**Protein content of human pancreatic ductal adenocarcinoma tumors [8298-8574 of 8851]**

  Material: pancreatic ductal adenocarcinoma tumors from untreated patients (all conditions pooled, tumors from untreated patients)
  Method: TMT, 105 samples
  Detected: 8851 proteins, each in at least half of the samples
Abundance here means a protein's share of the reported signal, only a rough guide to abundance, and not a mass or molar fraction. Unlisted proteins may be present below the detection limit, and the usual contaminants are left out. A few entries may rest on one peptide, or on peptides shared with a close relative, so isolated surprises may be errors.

| gene | name | abundance (ppm) | seen in |
| --- | --- | --- | --- |
| TTC14 | Tetratricopeptide repeat protein 14 | 1.5 | 65/105 |
| POLR3K | DNA-directed RNA polymerase III subunit RPC10 | 1.5 | 74/105 |
| TULP3 | Tubby-related protein 3 | 1.5 | 66/105 |
| ACTRT1 | Actin-related protein T1 | 1.5 | 86/105 |
| SMIM22 | Small integral membrane protein 22 | 1.5 | 79/105 |
| DCAF10 | DDB1- and CUL4-associated factor 10 | 1.5 | 82/105 |
| B3GALT6 | Beta-1,3-galactosyltransferase 6 | 1.5 | 68/105 |
| EXTL2 | Exostosin-like 2 | 1.5 | 71/105 |
| NYAP1 | Neuronal tyrosine-phosphorylated phosphoinositide-3-kinase adapter 1 | 1.5 | 57/105 |
| CTNND2 | Catenin delta-2 | 1.5 | 74/105 |
| ITGB8 | Integrin beta-8 | 1.5 | 74/105 |
| WNT11 | Protein Wnt-11 | 1.5 | 82/105 |
| EXT1 | Exostosin-1 | 1.5 | 74/105 |
| ANKRD13D | Ankyrin repeat domain-containing protein 13D | 1.5 | 94/105 |
| MPZL2 | Myelin protein zero-like protein 2 | 1.5 | 76/105 |
| UBE2T | Ubiquitin-conjugating enzyme E2 T | 1.5 | 56/105 |
| CCK | Cholecystokinin | 1.5 | 57/105 |
| CHRAC1 | Chromatin accessibility complex protein 1 | 1.5 | 78/105 |
| TRIT1 | tRNA dimethylallyltransferase | 1.5 | 62/105 |
| EXPH5 | Exophilin-5 | 1.5 | 80/105 |
| SLC26A2 | Sulfate transporter | 1.5 | 82/105 |
| PTPRH | Receptor-type tyrosine-protein phosphatase H | 1.5 | 80/105 |
| ZNF629 | Zinc finger protein 629 | 1.5 | 63/105 |
| PGAP4 | GPI-N-acetylgalactosamine transferase PGAP4 | 1.5 | 64/105 |
| NCCRP1 | F-box only protein 50 | 1.5 | 56/105 |
| MTERF4 | Transcription termination factor 4, mitochondrial | 1.5 | 93/105 |
| GTF3A | Transcription factor IIIA | 1.5 | 74/105 |
| ATF7 | Cyclic AMP-dependent transcription factor ATF-7 | 1.5 | 61/105 |
| RTN2 | Reticulon-2 | 1.5 | 87/105 |
| ADAMTS5 | A disintegrin and metalloproteinase with thrombospondin motifs 5 | 1.5 | 68/105 |
| CFAP418 | Cilia- and flagella-associated protein 418 | 1.5 | 68/105 |
| FAM168B | Myelin-associated neurite-outgrowth inhibitor | 1.5 | 62/105 |
| NRGN | Neurogranin | 1.5 | 78/105 |
| OSBP2 | Oxysterol-binding protein 2 | 1.5 | 73/105 |
| FPGS | Folylpolyglutamate synthase, mitochondrial | 1.5 | 79/105 |
| EZH1 | Histone-lysine N-methyltransferase EZH1 | 1.5 | 68/105 |
| PRKCQ | Protein kinase C theta type | 1.5 | 75/105 |
| CD300A | CMRF35-like molecule 8 | 1.5 | 73/105 |
| RILP | Rab-interacting lysosomal protein | 1.5 | 70/105 |
| CLDND1 | Claudin domain-containing protein 1 | 1.5 | 72/105 |
| SLC2A3 | Solute carrier family 2, facilitated glucose transporter member 3 | 1.5 | 80/105 |
| TENM3 | Teneurin-3 | 1.5 | 91/105 |
| CLUAP1 | Clusterin-associated protein 1 | 1.5 | 74/105 |
| EEF1E1 | Eukaryotic translation elongation factor 1 epsilon-1 | 1.5 | 73/105 |
| CD33 | Myeloid cell surface antigen CD33 | 1.4 | 73/105 |
| CUEDC1 | CUE domain-containing protein 1 | 1.4 | 62/105 |
| CAMK2A | Calcium/calmodulin-dependent protein kinase type II subunit alpha | 1.4 | 65/105 |
| JMJD8 | JmjC domain-containing protein 8 | 1.4 | 70/105 |
| GPATCH2 | G patch domain-containing protein 2 | 1.4 | 77/105 |
| SLC38A2 | Sodium-coupled neutral amino acid symporter 2 | 1.4 | 80/105 |
| AUTS2 | Autism susceptibility gene 2 protein | 1.4 | 63/105 |
| AP4B1 | AP-4 complex subunit beta-1 | 1.4 | 65/105 |
| NBR1 | Next to BRCA1 gene 1 protein | 1.4 | 62/105 |
| ADAM8 | Disintegrin and metalloproteinase domain-containing protein 8 | 1.4 | 78/105 |
| UGT1A10 | UDP-glucuronosyltransferase 1A10 | 1.4 | 80/105 |
| TBC1D7 | TBC1 domain family member 7 | 1.4 | 74/105 |
| LRRC25 | Leucine-rich repeat-containing protein 25 | 1.4 | 73/105 |
| PKNOX1 | Homeobox protein PKNOX1 | 1.4 | 89/105 |
| FSD1L | FSD1-like protein | 1.4 | 87/105 |
| JAK3 | Tyrosine-protein kinase JAK3 | 1.4 | 61/105 |
| BANK1 | B-cell scaffold protein with ankyrin repeats | 1.4 | 74/105 |
| RUSC1 | AP-4 complex accessory subunit RUSC1 | 1.4 | 57/105 |
| STX1A | Syntaxin-1A | 1.4 | 91/105 |
| LDAF1 | Lipid droplet assembly factor 1 | 1.4 | 82/105 |
| USP53 | Ubiquitin carboxyl-terminal hydrolase 53 | 1.4 | 74/105 |
| PGGHG | Protein-glucosylgalactosylhydroxylysine glucosidase | 1.4 | 68/105 |
| ENSG00000185761 |  | 1.4 | 76/105 |
| ITLN2 | Intelectin-2 | 1.4 | 74/105 |
| NXT1 | NTF2-related export protein 1 | 1.4 | 87/105 |
| LEF1 | Lymphoid enhancer-binding factor 1 | 1.4 | 62/105 |
| GTF2H5 | General transcription factor IIH subunit 5 | 1.4 | 93/105 |
| TOP3A | DNA topoisomerase 3-alpha | 1.4 | 83/105 |
| RND3 | Rho-related GTP-binding protein RhoE | 1.4 | 71/105 |
| DESI1 | Desumoylating isopeptidase 1 | 1.4 | 59/105 |
| CYTH2 | Cytohesin-2 | 1.4 | 69/105 |
| MAD2L1BP | MAD2L1-binding protein | 1.4 | 62/105 |
| GTPBP3 | 5-taurinomethyluridine-[tRNA] synthase subunit GTPB3, mitochondrial | 1.4 | 56/105 |
| TMEM160 | Transmembrane protein 160 | 1.4 | 68/105 |
| HPS4 | BLOC-3 complex member HPS4 | 1.4 | 82/105 |
| MSANTD2 | Myb/SANT-like DNA-binding domain-containing protein 2 | 1.4 | 87/105 |
| RAB26 | Ras-related protein Rab-26 | 1.4 | 74/105 |
| GKN1 | Gastrokine-1 | 1.4 | 59/105 |
| PTPN3 | Tyrosine-protein phosphatase non-receptor type 3 | 1.4 | 73/105 |
| SLC11A2 | Natural resistance-associated macrophage protein 2 | 1.4 | 60/105 |
| CNKSR1 | Connector enhancer of kinase suppressor of ras 1 | 1.3 | 94/105 |
| LFNG | Beta-1,3-N-acetylglucosaminyltransferase lunatic fringe | 1.3 | 64/105 |
| ALG3 | Dol-P-Man:Man(5)GlcNAc(2)-PP-Dol alpha-1,3-mannosyltransferase | 1.3 | 66/105 |
| PRC1 | Protein regulator of cytokinesis 1 | 1.3 | 61/105 |
| GINS3 | DNA replication complex GINS protein PSF3 | 1.3 | 75/105 |
| ADNP2 | Activity-dependent neuroprotector homeobox protein 2 | 1.3 | 70/105 |
| SH3GL2 | Endophilin-A1 | 1.3 | 67/105 |
| TADA1 | Transcriptional adapter 1 | 1.3 | 60/105 |
| ARID5B | AT-rich interactive domain-containing protein 5B | 1.3 | 82/105 |
| FITM2 | Acyl-coenzyme A diphosphatase FITM2 | 1.3 | 78/105 |
| ELAPOR2 | Endosome/lysosome-associated apoptosis and autophagy regulator family member 2 | 1.3 | 65/105 |
| SELENOT | Thioredoxin reductase-like selenoprotein T | 1.3 | 66/105 |
| ALKBH3 | Alpha-ketoglutarate-dependent dioxygenase alkB homolog 3 | 1.3 | 75/105 |
| BRSK2 | Serine/threonine-protein kinase BRSK2 | 1.3 | 81/105 |
| ZNF316 | Zinc finger protein 316 | 1.3 | 70/105 |
| BCL11B | B-cell lymphoma/leukemia 11B | 1.3 | 64/105 |
| IL32 | Interleukin-32 | 1.3 | 68/105 |
| TMED7 | Transmembrane emp24 domain-containing protein 7 | 1.3 | 63/105 |
| PRKN | E3 ubiquitin-protein ligase parkin | 1.3 | 74/105 |
| LRP10 | Low-density lipoprotein receptor-related protein 10 | 1.3 | 73/105 |
| SCGB1D2 | Secretoglobin family 1D member 2 | 1.3 | 55/105 |
| ADH1A | Alcohol dehydrogenase 1A | 1.3 | 82/105 |
| ADAMDEC1 | ADAM DEC1 | 1.3 | 67/105 |
| CD79A | B-cell antigen receptor complex-associated protein alpha chain | 1.3 | 77/105 |
| RBIS | Ribosomal biogenesis factor | 1.3 | 54/105 |
| TTC22 | Tetratricopeptide repeat protein 22 | 1.3 | 64/105 |
| GARRE1 | Granule associated Rac and RHOG effector protein 1 | 1.3 | 69/105 |
| TBC1D30 | TBC1 domain family member 30 | 1.3 | 76/105 |
| PDE3B | cGMP-inhibited 3',5'-cyclic phosphodiesterase 3B | 1.3 | 72/105 |
| CEP55 | Centrosomal protein of 55 kDa | 1.3 | 64/105 |
| TAB3 | TGF-beta-activated kinase 1 and MAP3K7-binding protein 3 | 1.3 | 64/105 |
| PLEKHB2 | Pleckstrin homology domain-containing family B member 2 | 1.3 | 65/105 |
| HAUS4 | HAUS augmin-like complex subunit 4 | 1.3 | 62/105 |
| FAM241B | Protein FAM241B | 1.3 | 54/105 |
| MDM1 | Nuclear protein MDM1 | 1.3 | 66/105 |
| ABHD2 | Monoacylglycerol lipase ABHD2 | 1.3 | 74/105 |
| PDE1B | Dual specificity calcium/calmodulin-dependent 3',5'-cyclic nucleotide phosphodiesterase 1B | 1.3 | 61/105 |
| EZH2 | Histone-lysine N-methyltransferase EZH2 | 1.3 | 55/105 |
| ENSG00000133475 |  | 1.3 | 53/105 |
| MAFF | Transcription factor MafF | 1.3 | 88/105 |
| SMPD2 | Sphingomyelin phosphodiesterase 2 | 1.3 | 94/105 |
| EFS | Embryonal Fyn-associated substrate | 1.3 | 63/105 |
| BTBD2 | BTB/POZ domain-containing protein 2 | 1.3 | 58/105 |
| MRPL12 | Large ribosomal subunit protein bL12m | 1.3 | 61/105 |
| BBS4 | BBSome complex member BBS4 | 1.3 | 77/105 |
| TLR7 | Toll-like receptor 7 | 1.3 | 84/105 |
| CXCL17 | C-X-C motif chemokine 17 | 1.2 | 55/105 |
| MAPK8IP3 | C-Jun-amino-terminal kinase-interacting protein 3 | 1.2 | 83/105 |
| ADCK1 | AarF domain-containing protein kinase 1 | 1.2 | 86/105 |
| MT1A | Metallothionein-1A | 1.2 | 73/105 |
| GPBP1L1 | Vasculin-like protein 1 | 1.2 | 81/105 |
| CRACDL | CRACD-like protein | 1.2 | 64/105 |
| ZNF292 | Zinc finger protein 292 | 1.2 | 71/105 |
| SECISBP2 | Selenocysteine insertion sequence-binding protein 2 | 1.2 | 67/105 |
| CASR | Extracellular calcium-sensing receptor | 1.2 | 67/105 |
| FURIN | Furin | 1.2 | 74/105 |
| DIS3L | DIS3-like exonuclease 1 | 1.2 | 59/105 |
| ABITRAM | Protein Abitram | 1.2 | 75/105 |
| GIMAP2 | GTPase IMAP family member 2 | 1.2 | 61/105 |
| UNC5CL | UNC5C-like protein | 1.2 | 55/105 |
| TRAM2 | Translocating chain-associated membrane protein 2 | 1.2 | 63/105 |
| SLC14A1 | Urea transporter 1 | 1.2 | 60/105 |
| SUPT20H | Transcription factor SPT20 homolog | 1.2 | 87/105 |
| ABHD4 | (Lyso)-N-acylphosphatidylethanolamine lipase | 1.2 | 67/105 |
| OSBPL6 | Oxysterol-binding protein-related protein 6 | 1.2 | 65/105 |
| POM121 | Nuclear envelope pore membrane protein POM 121 | 1.2 | 65/105 |
| VDR | Vitamin D3 receptor | 1.2 | 74/105 |
| YAF2 | YY1-associated factor 2 | 1.2 | 95/105 |
| CHCHD7 | Coiled-coil-helix-coiled-coil-helix domain-containing protein 7 | 1.2 | 56/105 |
| PRIM1 | DNA primase small subunit | 1.2 | 65/105 |
| TNK2 | Activated CDC42 kinase 1 | 1.2 | 54/105 |
| MYPN | Myopalladin | 1.2 | 60/105 |
| PHETA2 | Sesquipedalian-2 | 1.2 | 63/105 |
| FADS2 | Acyl-CoA 6-desaturase | 1.2 | 65/105 |
| GLS2 | Glutaminase liver isoform, mitochondrial | 1.2 | 80/105 |
| MED7 | Mediator of RNA polymerase II transcription subunit 7 | 1.2 | 79/105 |
| CYP4F12 | Cytochrome P450 4F12 | 1.2 | 71/105 |
| CHST12 | Carbohydrate sulfotransferase 12 | 1.2 | 66/105 |
| AQP5 | Aquaporin-5 | 1.2 | 67/105 |
| ANKRD26 | Ankyrin repeat domain-containing protein 26 | 1.2 | 70/105 |
| ST3GAL4 | CMP-N-acetylneuraminate-beta-galactosamide-alpha-2,3-sialyltransferase 4 | 1.2 | 73/105 |
| CD101 | Immunoglobulin superfamily member 2 | 1.1 | 61/105 |
| EPHA4 | Ephrin type-A receptor 4 | 1.1 | 53/105 |
| XPA | DNA repair protein complementing XP-A cells | 1.1 | 76/105 |
| BEND3 | BEN domain-containing protein 3 | 1.1 | 69/105 |
| MBNL3 | Muscleblind-like protein 3 | 1.1 | 53/105 |
| VEGFC | Vascular endothelial growth factor C | 1.1 | 65/105 |
| NEFH | Neurofilament heavy polypeptide | 1.1 | 56/105 |
| ANKRD16 | Ankyrin repeat domain-containing protein 16 | 1.1 | 64/105 |
| ANAPC13 | Anaphase-promoting complex subunit 13 | 1.1 | 60/105 |
| CUEDC2 | CUE domain-containing protein 2 | 1.1 | 64/105 |
| NPAT | Protein NPAT | 1.1 | 63/105 |
| MTG2 | Mitochondrial ribosome-associated GTPase 2 | 1.1 | 53/105 |
| C6orf120 | UPF0669 protein C6orf120 | 1.1 | 66/105 |
| ADGRE2 | Adhesion G protein-coupled receptor E2 | 1.1 | 87/105 |
| MUL1 | Mitochondrial ubiquitin ligase activator of NFKB 1 | 1.1 | 63/105 |
| SMYD2 | N-lysine methyltransferase SMYD2 | 1.1 | 76/105 |
| SASS6 | Spindle assembly abnormal protein 6 homolog | 1.1 | 55/105 |
| SUPT7L | STAGA complex 65 subunit gamma | 1.1 | 57/105 |
| STON1 | Stonin-1 | 1.1 | 56/105 |
| SNX32 | Sorting nexin-32 | 1.1 | 59/105 |
| BANF2 | Barrier-to-autointegration factor-like protein | 1.1 | 70/105 |
| TMUB2 | Transmembrane and ubiquitin-like domain-containing protein 2 | 1.1 | 77/105 |
| HIVEP2 | Transcription factor HIVEP2 | 1.1 | 63/105 |
| SHROOM1 | Protein Shroom1 | 1.1 | 54/105 |
| PRUNE2 | Protein prune homolog 2 | 1.1 | 80/105 |
| ZNF768 | Zinc finger protein 768 | 1.1 | 70/105 |
| BAP1 | Ubiquitin carboxyl-terminal hydrolase BAP1 | 1.1 | 74/105 |
| DSTYK | Dual serine/threonine and tyrosine protein kinase | 1.1 | 79/105 |
| UBE2Q2 | Ubiquitin-conjugating enzyme E2 Q2 | 1.1 | 78/105 |
| C6orf89 | Bombesin receptor-activated protein C6orf89 | 1.1 | 68/105 |
| CD200 | OX-2 membrane glycoprotein | 1.1 | 89/105 |
| SHB | SH2 domain-containing adapter protein B | 1.1 | 66/105 |
| C2CD2L | Phospholipid transfer protein C2CD2L | 1.1 | 72/105 |
| TRIM41 | E3 ubiquitin-protein ligase TRIM41 | 1.1 | 67/105 |
| SIX5 | Homeobox protein SIX5 | 1.1 | 75/105 |
| NAV2 | Neuron navigator 2 | 1.1 | 64/105 |
| CACNA2D2 | Voltage-dependent calcium channel subunit alpha-2/delta-2 | 1.1 | 98/105 |
| SYTL5 | Synaptotagmin-like protein 5 | 1.1 | 75/105 |
| ABTB2 | Ankyrin repeat and BTB/POZ domain-containing protein 2 | 1.1 | 70/105 |
| CTNNA2 | Catenin alpha-2 | 1.1 | 61/105 |
| CPNE7 | Copine-7 | 1.1 | 55/105 |
| FCHO1 | F-BAR domain only protein 1 | 1 | 66/105 |
| RBM23 | Probable RNA-binding protein 23 | 1 | 74/105 |
| RPUSD4 | Pseudouridylate synthase RPUSD4, mitochondrial | 1 | 57/105 |
| SLCO2B1 | Solute carrier organic anion transporter family member 2B1 | 1 | 61/105 |
| FMC1 | Protein FMC1 homolog | 1 | 68/105 |
| ENSG00000213638 |  | 1 | 66/105 |
| ZMIZ2 | Zinc finger MIZ domain-containing protein 2 | 1 | 65/105 |
| POLG2 | DNA polymerase subunit gamma-2 | 1 | 61/105 |
| MCL1 | Induced myeloid leukemia cell differentiation protein Mcl-1 | 1 | 59/105 |
| PCLO | Protein piccolo | 1 | 62/105 |
| LTC4S | Leukotriene C4 synthase | 1 | 73/105 |
| SNX14 | Sorting nexin-14 | 1 | 89/105 |
| HAUS1 | HAUS augmin-like complex subunit 1 | 1 | 62/105 |
| HBG1 | Hemoglobin subunit gamma-1 | 1 | 56/105 |
| ARHGAP22 | Rho GTPase-activating protein 22 | 1 | 78/105 |
| PYGO2 | Pygopus homolog 2 | 1 | 55/105 |
| ENSG00000205659 |  | 1 | 62/105 |
| TCF7L2 | Transcription factor 7-like 2 | 1 | 68/105 |
| PABPN1 | Polyadenylate-binding protein 2 | 1 | 84/105 |
| AIRIM | AFG2-interacting ribosome maturation factor | 1 | 66/105 |
| NAF1 | H/ACA ribonucleoprotein complex non-core subunit NAF1 | 1 | 76/105 |
| COL22A1 | Collagen alpha-1(XXII) chain | 1 | 55/105 |
| SIGLEC10 | Sialic acid-binding Ig-like lectin 10 | 1 | 73/105 |
| PDE8A | High affinity cAMP-specific and IBMX-insensitive 3',5'-cyclic phosphodiesterase 8A | 1 | 59/105 |
| RNF166 | E3 ubiquitin-protein ligase RNF166 | 1 | 62/105 |
| PAPOLG | Poly(A) polymerase gamma | 0.99 | 55/105 |
| NOMO2 | BOS complex subunit NOMO2 | 0.99 | 93/105 |
| BCL3 | B-cell lymphoma 3 protein | 0.99 | 71/105 |
| INO80C | INO80 complex subunit C | 0.98 | 71/105 |
| RFX3 | Transcription factor RFX3 | 0.98 | 57/105 |
| SMIM24 | Small integral membrane protein 24 | 0.97 | 65/105 |
| HERC6 | Probable E3 ubiquitin-protein ligase HERC6 | 0.97 | 55/105 |
| LYSMD1 | LysM and putative peptidoglycan-binding domain-containing protein 1 | 0.97 | 81/105 |
| PDGFA | Platelet-derived growth factor subunit A | 0.97 | 64/105 |
| PROM2 | Prominin-2 | 0.97 | 67/105 |
| GGNBP2 | Gametogenetin-binding protein 2 | 0.97 | 75/105 |
| RAP2C | Ras-related protein Rap-2c | 0.97 | 61/105 |
| HFE | Hereditary hemochromatosis protein | 0.96 | 72/105 |
| CXXC5 | CXXC-type zinc finger protein 5 | 0.96 | 66/105 |
| GRAMD2B | GRAM domain-containing protein 2B | 0.96 | 85/105 |
| PER3 | Period circadian protein homolog 3 | 0.96 | 71/105 |
| SLC7A6OS | Probable RNA polymerase II nuclear localization protein SLC7A6OS | 0.96 | 59/105 |
| XYLT2 | Xylosyltransferase 2 | 0.96 | 59/105 |
| MID1IP1 | Mid1-interacting protein 1 | 0.96 | 57/105 |
| SH3RF3 | E3 ubiquitin-protein ligase SH3RF3 | 0.95 | 73/105 |
| BAIAP2L2 | BAR/IMD domain-containing adapter protein 2-like 2 | 0.95 | 54/105 |
| RAB5IF | GEL complex subunit OPTI | 0.94 | 55/105 |
| GPN3 | GPN-loop GTPase 3 | 0.93 | 64/105 |
| NSD2 | Histone-lysine N-methyltransferase NSD2 | 0.93 | 53/105 |
| SMCO3 | Single-pass membrane and coiled-coil domain-containing protein 3 | 0.93 | 65/105 |
| NEK3 | Serine/threonine-protein kinase Nek3 | 0.93 | 61/105 |
| CEP85 | Centrosomal protein of 85 kDa | 0.93 | 58/105 |
| MFSD6 | Major facilitator superfamily domain-containing protein 6 | 0.93 | 55/105 |
| DCUN1D4 | DCN1-like protein 4 | 0.92 | 73/105 |
| SPIDR | DNA repair-scaffolding protein | 0.92 | 80/105 |
| PRKD3 | Serine/threonine-protein kinase D3 | 0.92 | 65/105 |
| B4GALT7 | Beta-1,4-galactosyltransferase 7 | 0.9 | 60/105 |
| PEX13 | Peroxisomal membrane protein PEX13 | 0.9 | 59/105 |
| CCNL2 | Cyclin-L2 | 0.9 | 69/105 |
| ZFPM1 | Zinc finger protein ZFPM1 | 0.89 | 63/105 |
| MMADHC | Cobalamin trafficking protein CblD | 0.89 | 81/105 |
| SNX16 | Sorting nexin-16 | 0.89 | 62/105 |
| FAM221A | Protein FAM221A | 0.89 | 72/105 |
| ADCY6 | Adenylate cyclase type 6 | 0.88 | 54/105 |
| SLC35A5 | UDP-sugar transporter protein SLC35A5 | 0.88 | 61/105 |
| GINS1 | DNA replication complex GINS protein PSF1 | 0.88 | 69/105 |
| SELENOI | Ethanolaminephosphotransferase 1 | 0.88 | 77/105 |
| TMEM161A | Transmembrane protein 161A | 0.88 | 72/105 |
| CTDSPL | CTD small phosphatase-like protein | 0.88 | 62/105 |
| GPR84 | G-protein coupled receptor 84 | 0.88 | 54/105 |
| TNFRSF10B | Tumor necrosis factor receptor superfamily member 10B | 0.88 | 66/105 |